Sus scrofa DHX15 RNA helicase

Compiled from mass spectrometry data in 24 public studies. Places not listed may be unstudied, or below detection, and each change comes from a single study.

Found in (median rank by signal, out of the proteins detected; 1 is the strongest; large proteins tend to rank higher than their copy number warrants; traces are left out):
- granulosa cells [rank 230 of 3700 (2 studies, 140 to 320)]
- peripheral blood mononuclear cells [rank 230 of 2800 (1 study)]
- anterior pituitary cells [rank 480 of 6400 (1 study)]
- pituitary gland [rank 500 of 6400 (1 study)]
- endometrium [rank 490 of 5100 (1 study)]
- IPEC-J2 cells [rank 360 of 2000 (1 study)]
- IPEC-J2 cells (Sus scrofa with Salmonella enterica) [rank 360 of 2100 (1 study)]
- pancreatic ductal organoids [rank 920 of 8300 (1 study)]
- airway leukocytes [rank 540 of 2400 (1 study)]
- pancreas [rank 940 of 6500 (2 studies, 920 to 970)]
- jejunum [rank 740 of 3500 (1 study)]
- ileum [rank 780 of 3300 (1 study)]
- jejunum (Sus scrofa domesticus with Porcine epidemic diarrhea virus) [rank 510 of 1300 (1 study)]
- lung lower lobe [rank 850 of 3200 (1 study)]
- lung upper lobe [rank 820 of 2900 (1 study)]
- lung [rank 1000 of 4200 (2 studies, 760 to 1300)]
- left atrium [rank 1100 of 5200 (1 study)]
- duodenum [rank 950 of 3500 (1 study)]
- jejunum [rank 590 of 1300 (1 study)]
- right atrium [rank 1200 of 5200 (1 study)]
- liver [rank 1300 of 5600 (1 study)]
- proximal colon [rank 1000 of 3500 (1 study)]
- cecum [rank 1100 of 3500 (1 study)]
- lung [rank 940 of 2800 (2 studies, 600 to 1300)]
- right ventricle [rank 1400 of 5000 (1 study)]
- stomach pylorus [rank 1100 of 3000 (1 study)]
- left ventricle [rank 1400 of 5000 (1 study)]
- kidney [rank 1200 of 3300 (1 study)]
- distal colon [rank 1200 of 3200 (1 study)]
- small intestine submucosa [rank 890 of 1300 (1 study)]
- longissimus dorsi muscle [rank 1800 of 5100 (1 study)]
- artery [rank 1200 of 2100 (1 study)]
- stomach fundus [rank 1400 of 2400 (1 study)]
- breast [rank 1400 of 2200 (1 study)]
- caudate nucleus [rank 2200 of 5100 (1 study)]
- cerebral cortex [rank 3100 of 4600 (1 study)]

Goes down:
- 6 months vs 0 months old, large-body Lijiang pigs — longissimus dorsi muscle of large-body Lijiang pigs — 2.2× (n=3)